Polar metabolites and lipids in spleen of sedentary adult male F344 rats

This profile comes from spleens of six-month-old male Fischer 344 rats kept as sedentary controls in a treadmill endurance-training study. For eight weeks they spent a short daily session on a treadmill that did not move. Extracts were analysed by HILIC liquid chromatography with positive-ion mass spectrometry, which captures amino acids, choline metabolites, carnitines and phospholipids.

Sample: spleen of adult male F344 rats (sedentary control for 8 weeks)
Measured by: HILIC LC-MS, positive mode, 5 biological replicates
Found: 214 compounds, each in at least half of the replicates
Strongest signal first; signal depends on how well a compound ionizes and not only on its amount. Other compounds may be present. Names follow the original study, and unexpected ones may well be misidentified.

{"Rank": 1, "Metabolite": "Phosphocholine", "Detected in": "5/5"}
{"Rank": 2, "Metabolite": "Leucine", "Detected in": "5/5"}
{"Rank": 3, "Metabolite": "Phenylalanine", "Detected in": "5/5"}
{"Rank": 4, "Metabolite": "Valine", "Detected in": "5/5"}
{"Rank": 5, "Metabolite": "Isoleucine", "Detected in": "5/5"}
{"Rank": 6, "Metabolite": "PC 36:2", "Detected in": "5/5"}
{"Rank": 7, "Metabolite": "Carnitine", "Detected in": "5/5"}
{"Rank": 8, "Metabolite": "CAR 2:0", "Detected in": "5/5"}
{"Rank": 9, "Metabolite": "SM 34:1;O2", "Detected in": "5/5"}
{"Rank": 10, "Metabolite": "Tyrosine", "Detected in": "5/5"}
{"Rank": 11, "Metabolite": "Tryptophan", "Detected in": "5/5"}
{"Rank": 12, "Metabolite": "Glycerophosphocholine", "Detected in": "5/5"}
{"Rank": 13, "Metabolite": "beta-Alanine", "Detected in": "5/5"}
{"Rank": 14, "Metabolite": "Betaine", "Detected in": "5/5"}
{"Rank": 15, "Metabolite": "ADMA", "Detected in": "5/5"}
{"Rank": 16, "Metabolite": "Nicotinamide", "Detected in": "5/5"}
{"Rank": 17, "Metabolite": "Taurine", "Detected in": "5/5"}
{"Rank": 18, "Metabolite": "PE P-38:5", "Detected in": "5/5"}
{"Rank": 19, "Metabolite": "PE 38:4", "Detected in": "5/5"}
{"Rank": 20, "Metabolite": "LPC 16:0", "Detected in": "5/5"}
{"Rank": 21, "Metabolite": "PE P-36:5", "Detected in": "5/5"}
{"Rank": 22, "Metabolite": "Adenosine", "Detected in": "5/5"}
{"Rank": 23, "Metabolite": "SM 40:1;O2", "Detected in": "5/5"}
{"Rank": 24, "Metabolite": "PE P-38:6", "Detected in": "5/5"}
{"Rank": 25, "Metabolite": "PC 30:0", "Detected in": "5/5"}
{"Rank": 26, "Metabolite": "PC O-36:5", "Detected in": "5/5"}
{"Rank": 27, "Metabolite": "Spermidine", "Detected in": "5/5"}
{"Rank": 28, "Metabolite": "Creatine", "Detected in": "5/5"}
{"Rank": 29, "Metabolite": "Choline", "Detected in": "5/5"}
{"Rank": 30, "Metabolite": "LPC 18:0", "Detected in": "5/5"}
{"Rank": 31, "Metabolite": "PE 36:4", "Detected in": "5/5"}
{"Rank": 32, "Metabolite": "SDMA", "Detected in": "5/5"}
{"Rank": 33, "Metabolite": "SM with a 18:0 acyl chain", "Detected in": "5/5"}
{"Rank": 34, "Metabolite": "PC O-38:6", "Detected in": "5/5"}
{"Rank": 35, "Metabolite": "PE P-36:3", "Detected in": "5/5"}
{"Rank": 36, "Metabolite": "PE P-40:7", "Detected in": "5/5"}
{"Rank": 37, "Metabolite": "PE 36:2", "Detected in": "5/5"}
{"Rank": 38, "Metabolite": "PE P-38:7", "Detected in": "5/5"}
{"Rank": 39, "Metabolite": "PE 34:0", "Detected in": "5/5"}
{"Rank": 40, "Metabolite": "Glutamine", "Detected in": "5/5"}
{"Rank": 41, "Metabolite": "PC 34:3", "Detected in": "5/5"}
{"Rank": 42, "Metabolite": "Arginine", "Detected in": "5/5"}
{"Rank": 43, "Metabolite": "Pantothenic acid", "Detected in": "5/5"}
{"Rank": 44, "Metabolite": "Cer 18:1;O2/24:1", "Detected in": "5/5"}
{"Rank": 45, "Metabolite": "GABA", "Detected in": "5/5"}
{"Rank": 46, "Metabolite": "CAR 16:0", "Detected in": "5/5"}
{"Rank": 47, "Metabolite": "Proline", "Detected in": "5/5"}
{"Rank": 48, "Metabolite": "PE 34:2", "Detected in": "5/5"}
{"Rank": 49, "Metabolite": "CAR 4:0", "Detected in": "5/5"}
{"Rank": 50, "Metabolite": "N6,N6,N6-Trimethyllysine", "Detected in": "5/5"}
{"Rank": 51, "Metabolite": "Glutamyl-lysine", "Detected in": "5/5"}
{"Rank": 52, "Metabolite": "Sphingosine", "Detected in": "5/5"}
{"Rank": 53, "Metabolite": "Lysine", "Detected in": "5/5"}
{"Rank": 54, "Metabolite": "Glutamic acid", "Detected in": "5/5"}
{"Rank": 55, "Metabolite": "Histidine", "Detected in": "5/5"}
{"Rank": 56, "Metabolite": "CAR 18:1", "Detected in": "5/5"}
{"Rank": 57, "Metabolite": "Thymidine", "Detected in": "5/5"}
{"Rank": 58, "Metabolite": "Inosine", "Detected in": "5/5"}
{"Rank": 59, "Metabolite": "SM 34:2;O2", "Detected in": "5/5"}
{"Rank": 60, "Metabolite": "PE 40:6", "Detected in": "5/5"}
{"Rank": 61, "Metabolite": "CAR 3:0", "Detected in": "5/5"}
{"Rank": 62, "Metabolite": "SM 38:1;O2", "Detected in": "5/5"}
{"Rank": 63, "Metabolite": "Cer 18:1;O2/16:0", "Detected in": "5/5"}
{"Rank": 64, "Metabolite": "PE 38:6", "Detected in": "5/5"}
{"Rank": 65, "Metabolite": "CAR 18:2", "Detected in": "5/5"}
{"Rank": 66, "Metabolite": "LPC 20:4", "Detected in": "5/5"}
{"Rank": 67, "Metabolite": "LPC 18:2", "Detected in": "5/5"}
{"Rank": 68, "Metabolite": "Xanthosine", "Detected in": "5/5"}
{"Rank": 69, "Metabolite": "PC P-38:7", "Detected in": "5/5"}
{"Rank": 70, "Metabolite": "Proline betaine", "Detected in": "5/5"}
{"Rank": 71, "Metabolite": "SM with a 18:1 acyl chain", "Detected in": "5/5"}
{"Rank": 72, "Metabolite": "PE P-34:2", "Detected in": "5/5"}
{"Rank": 73, "Metabolite": "Biliverdin", "Detected in": "5/5"}
{"Rank": 74, "Metabolite": "CAR 18:0", "Detected in": "5/5"}
{"Rank": 75, "Metabolite": "Aspartic acid", "Detected in": "5/5"}
{"Rank": 76, "Metabolite": "Cytidine", "Detected in": "5/5"}
{"Rank": 77, "Metabolite": "Gamma-butyrobetaine", "Detected in": "5/5"}
{"Rank": 78, "Metabolite": "Phytosphingosine", "Detected in": "5/5"}
{"Rank": 79, "Metabolite": "LPE 18:0", "Detected in": "5/5"}
{"Rank": 80, "Metabolite": "CAR 5:0", "Detected in": "5/5"}
{"Rank": 81, "Metabolite": "Bilirubin", "Detected in": "5/5"}
{"Rank": 82, "Metabolite": "5'-Methylthioadenosine", "Detected in": "5/5"}
{"Rank": 83, "Metabolite": "Histamine", "Detected in": "5/5"}
{"Rank": 84, "Metabolite": "1-Methylguanosine", "Detected in": "5/5"}
{"Rank": 85, "Metabolite": "LPC 18:1", "Detected in": "5/5"}
{"Rank": 86, "Metabolite": "PC 32:2", "Detected in": "5/5"}
{"Rank": 87, "Metabolite": "CAR 4:0;OH", "Detected in": "5/5"}
{"Rank": 88, "Metabolite": "CAR 14:0", "Detected in": "5/5"}
{"Rank": 89, "Metabolite": "Serotonin", "Detected in": "5/5"}
{"Rank": 90, "Metabolite": "N1-Acetylspermidine", "Detected in": "5/5"}
{"Rank": 91, "Metabolite": "Alanine", "Detected in": "5/5"}
{"Rank": 92, "Metabolite": "N-Acetylmethionine", "Detected in": "5/5"}
{"Rank": 93, "Metabolite": "Methylguanidine", "Detected in": "5/5"}
{"Rank": 94, "Metabolite": "Deoxycytidine", "Detected in": "5/5"}
{"Rank": 95, "Metabolite": "Creatinine", "Detected in": "5/5"}
{"Rank": 96, "Metabolite": "LPE 20:4", "Detected in": "5/5"}
{"Rank": 97, "Metabolite": "PE P-34:3", "Detected in": "5/5"}
{"Rank": 98, "Metabolite": "CAR 20:4", "Detected in": "5/5"}
{"Rank": 99, "Metabolite": "N-Acetylserotonin", "Detected in": "5/5"}
{"Rank": 100, "Metabolite": "LPE 16:0", "Detected in": "5/5"}
{"Rank": 101, "Metabolite": "Sphinganine", "Detected in": "5/5"}
{"Rank": 102, "Metabolite": "LPC 20:3", "Detected in": "5/5"}
{"Rank": 103, "Metabolite": "Methionine", "Detected in": "5/5"}
{"Rank": 104, "Metabolite": "Guanosine", "Detected in": "5/5"}
{"Rank": 105, "Metabolite": "N-Acetylglutamine", "Detected in": "5/5"}
{"Rank": 106, "Metabolite": "Asparagine", "Detected in": "5/5"}
{"Rank": 107, "Metabolite": "LPE 20:0", "Detected in": "5/5"}
{"Rank": 108, "Metabolite": "Hypotaurine", "Detected in": "5/5"}
{"Rank": 109, "Metabolite": "CAR 3:0;DC", "Detected in": "5/5"}
{"Rank": 110, "Metabolite": "Citrulline", "Detected in": "5/5"}
{"Rank": 111, "Metabolite": "Ribothymidine", "Detected in": "5/5"}
{"Rank": 112, "Metabolite": "LPC P-18:1", "Detected in": "5/5"}
{"Rank": 113, "Metabolite": "Trigonelline", "Detected in": "5/5"}
{"Rank": 114, "Metabolite": "1-Methylnicotinamide", "Detected in": "5/5"}
{"Rank": 115, "Metabolite": "CAR 14:1", "Detected in": "5/5"}
{"Rank": 116, "Metabolite": "S-Adenosylhomocysteine", "Detected in": "5/5"}
{"Rank": 117, "Metabolite": "PC O-34:3", "Detected in": "5/5"}
{"Rank": 118, "Metabolite": "LPC 22:6", "Detected in": "5/5"}
{"Rank": 119, "Metabolite": "S-Adenosylmethionine", "Detected in": "5/5"}
{"Rank": 120, "Metabolite": "Glutathione", "Detected in": "5/5"}
{"Rank": 121, "Metabolite": "LPC 18:3", "Detected in": "5/5"}
{"Rank": 122, "Metabolite": "Glycine", "Detected in": "5/5"}
{"Rank": 123, "Metabolite": "CAR 12:0", "Detected in": "5/5"}
{"Rank": 124, "Metabolite": "3-Methylhistidine", "Detected in": "5/5"}
{"Rank": 125, "Metabolite": "Xanthine", "Detected in": "5/5"}
{"Rank": 126, "Metabolite": "Agmatine", "Detected in": "5/5"}
{"Rank": 127, "Metabolite": "5-Methylcytidine", "Detected in": "5/5"}
{"Rank": 128, "Metabolite": "SM with a 14:0 acyl chain", "Detected in": "5/5"}
{"Rank": 129, "Metabolite": "Threonine", "Detected in": "5/5"}
{"Rank": 130, "Metabolite": "LPC 16:1", "Detected in": "5/5"}
{"Rank": 131, "Metabolite": "Hydroxyproline", "Detected in": "5/5"}
{"Rank": 132, "Metabolite": "LPC 24:0", "Detected in": "5/5"}
{"Rank": 133, "Metabolite": "CAR 8:0", "Detected in": "5/5"}
{"Rank": 134, "Metabolite": "3-Guanidinopropionic acid", "Detected in": "5/5"}
{"Rank": 135, "Metabolite": "LPC 14:0", "Detected in": "5/5"}
{"Rank": 136, "Metabolite": "NMMA", "Detected in": "5/5"}
{"Rank": 137, "Metabolite": "CAR 6:0", "Detected in": "5/5"}
{"Rank": 138, "Metabolite": "Linoleoyl ethanolamide", "Detected in": "5/5"}
{"Rank": 139, "Metabolite": "LPC 22:5", "Detected in": "5/5"}
{"Rank": 140, "Metabolite": "Putrescine", "Detected in": "5/5"}
{"Rank": 141, "Metabolite": "CAR 14:2", "Detected in": "5/5"}
{"Rank": 142, "Metabolite": "Biopterin", "Detected in": "5/5"}
{"Rank": 143, "Metabolite": "C-Glycosyltryptophan", "Detected in": "5/5"}
{"Rank": 144, "Metabolite": "LPE 18:1", "Detected in": "5/5"}
{"Rank": 145, "Metabolite": "N-Acetylornithine", "Detected in": "5/5"}
{"Rank": 146, "Metabolite": "CAR 18:1;OH", "Detected in": "5/5"}
{"Rank": 147, "Metabolite": "Cystine", "Detected in": "5/5"}
{"Rank": 148, "Metabolite": "Serine", "Detected in": "5/5"}
{"Rank": 149, "Metabolite": "CAR 10:0", "Detected in": "5/5"}
{"Rank": 150, "Metabolite": "5-Methylcytosine", "Detected in": "5/5"}
{"Rank": 151, "Metabolite": "LPC 22:4", "Detected in": "5/5"}
{"Rank": 152, "Metabolite": "S-Methylcysteine S-oxide", "Detected in": "5/5"}
{"Rank": 153, "Metabolite": "Anserine", "Detected in": "5/5"}
{"Rank": 154, "Metabolite": "CAR 16:0;OH", "Detected in": "5/5"}
{"Rank": 155, "Metabolite": "LPC 20:1", "Detected in": "5/5"}
{"Rank": 156, "Metabolite": "LPE 22:6", "Detected in": "5/5"}
{"Rank": 157, "Metabolite": "Dimethylglycine", "Detected in": "5/5"}
{"Rank": 158, "Metabolite": "CAR 20:0", "Detected in": "5/5"}
{"Rank": 159, "Metabolite": "Allantoin", "Detected in": "5/5"}
{"Rank": 160, "Metabolite": "5-Hydroxytryptophol", "Detected in": "5/5"}
{"Rank": 161, "Metabolite": "N-Acetylaspartic acid", "Detected in": "5/5"}
{"Rank": 162, "Metabolite": "Ornithine", "Detected in": "5/5"}
{"Rank": 163, "Metabolite": "Imidazolepropionic acid", "Detected in": "5/5"}
{"Rank": 164, "Metabolite": "1-Methyladenosine", "Detected in": "5/5"}
{"Rank": 165, "Metabolite": "N-Acetylleucine", "Detected in": "5/5"}
{"Rank": 166, "Metabolite": "Thiamine", "Detected in": "5/5"}
{"Rank": 167, "Metabolite": "4-Guanidinobutanoic acid", "Detected in": "5/5"}
{"Rank": 168, "Metabolite": "7-Methylguanine", "Detected in": "5/5"}
{"Rank": 169, "Metabolite": "Pipecolic acid", "Detected in": "5/5"}
{"Rank": 170, "Metabolite": "CAR 12:1", "Detected in": "5/5"}
{"Rank": 171, "Metabolite": "N6,N6-Dimethyllysine", "Detected in": "5/5"}
{"Rank": 172, "Metabolite": "LPE 18:3", "Detected in": "5/5"}
{"Rank": 173, "Metabolite": "N4-Acetylcytidine", "Detected in": "5/5"}
{"Rank": 174, "Metabolite": "N6-Acetyllysine", "Detected in": "5/5"}
{"Rank": 175, "Metabolite": "Methionine sulfoxide", "Detected in": "5/5"}
{"Rank": 176, "Metabolite": "N-Acetylgalactosamine", "Detected in": "5/5"}
{"Rank": 177, "Metabolite": "N1-Methyl-2-pyridone-5-carboxamide", "Detected in": "5/5"}
{"Rank": 178, "Metabolite": "Deoxyadenosine", "Detected in": "5/5"}
{"Rank": 179, "Metabolite": "Uric acid", "Detected in": "5/5"}
{"Rank": 180, "Metabolite": "N-Acetylhistidine", "Detected in": "5/5"}
{"Rank": 181, "Metabolite": "LPC P-16:1", "Detected in": "5/5"}
{"Rank": 182, "Metabolite": "CAR 26:0", "Detected in": "5/5"}
{"Rank": 183, "Metabolite": "N-Methylproline", "Detected in": "5/5"}
{"Rank": 184, "Metabolite": "CAR 7:0", "Detected in": "5/5"}
{"Rank": 185, "Metabolite": "N-Acetylputrescine", "Detected in": "5/5"}
{"Rank": 186, "Metabolite": "CAR DC 3:0;Me", "Detected in": "5/5"}
{"Rank": 187, "Metabolite": "Guanidoacetic acid", "Detected in": "5/5"}
{"Rank": 188, "Metabolite": "Urocanic acid", "Detected in": "5/5"}
{"Rank": 189, "Metabolite": "LPE 18:2", "Detected in": "5/5"}
{"Rank": 190, "Metabolite": "Leu-Gly", "Detected in": "5/5"}
{"Rank": 191, "Metabolite": "Imidazoleacetic acid", "Detected in": "5/5"}
{"Rank": 192, "Metabolite": "Homoarginine", "Detected in": "5/5"}
{"Rank": 193, "Metabolite": "Arachidoyl ethanolamide", "Detected in": "5/5"}
{"Rank": 194, "Metabolite": "N-Lauroylglycine", "Detected in": "5/5"}
{"Rank": 195, "Metabolite": "Ala-Ala", "Detected in": "5/5"}
{"Rank": 196, "Metabolite": "N6-Methyllysine", "Detected in": "5/5"}
{"Rank": 197, "Metabolite": "CAR 5:1", "Detected in": "5/5"}
{"Rank": 198, "Metabolite": "N-alpha-Acetylarginine", "Detected in": "5/5"}
{"Rank": 199, "Metabolite": "21-Deoxycortisol", "Detected in": "4/5"}
{"Rank": 200, "Metabolite": "Myristoleic acid", "Detected in": "5/5"}
{"Rank": 201, "Metabolite": "Pantothenol", "Detected in": "5/5"}
{"Rank": 202, "Metabolite": "N-Acetylhistamine", "Detected in": "5/5"}
{"Rank": 203, "Metabolite": "1-Methylhistamine", "Detected in": "5/5"}
{"Rank": 204, "Metabolite": "Acisoga", "Detected in": "5/5"}
{"Rank": 205, "Metabolite": "cAMP", "Detected in": "5/5"}
{"Rank": 206, "Metabolite": "Pro-Gly", "Detected in": "5/5"}
{"Rank": 207, "Metabolite": "Homocitrulline", "Detected in": "5/5"}
{"Rank": 208, "Metabolite": "Acetylcholine", "Detected in": "5/5"}
{"Rank": 209, "Metabolite": "Methylimidazoleacetic acid", "Detected in": "5/5"}
{"Rank": 210, "Metabolite": "Hippuric acid", "Detected in": "5/5"}
{"Rank": 211, "Metabolite": "N-Carbamoyl-beta-alanine", "Detected in": "5/5"}
{"Rank": 212, "Metabolite": "Cadaverine", "Detected in": "5/5"}
{"Rank": 213, "Metabolite": "Kynurenic acid", "Detected in": "5/5"}
{"Rank": 214, "Metabolite": "N-Acetylalanine", "Detected in": "5/5"}

The top of the list is led by phosphocholine, followed by leucine, phenylalanine, valine and isoleucine. Ether-linked phosphatidylethanolamines (plasmalogens) and sphingomyelins are prominent among the lipids, which is typical of immune-cell membranes. Because peak area depends on ionization efficiency, rankings between different compounds are only approximate.